Title: Uncharacterized protein (SYNE2), Gallus gallus

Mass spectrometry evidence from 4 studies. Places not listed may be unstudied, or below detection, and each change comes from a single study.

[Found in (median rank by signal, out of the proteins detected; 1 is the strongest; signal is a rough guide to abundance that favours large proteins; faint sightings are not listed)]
- liver [rank 970 of 5300 (1 study)]
- bursa of Fabricius (Gallus gallus with Reticuloendotheliosis virus) [rank 2000 of 5600 (1 study)]
- midbrain [rank 3300 of 5800 (1 study)]
- chondrogenic micromass culture [rank 3700 of 5900 (1 study)]

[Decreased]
- chondrogenic micromass cultures from chicken embryonic limb bud chondroprogenitor cells | day 15 vs day 1 of chondrogenic culture | 2.5x (n=3)
- chondrogenic micromass cultures from chicken embryonic limb bud chondroprogenitor cells | day 6 vs day 1 of chondrogenic culture | 2x (n=3)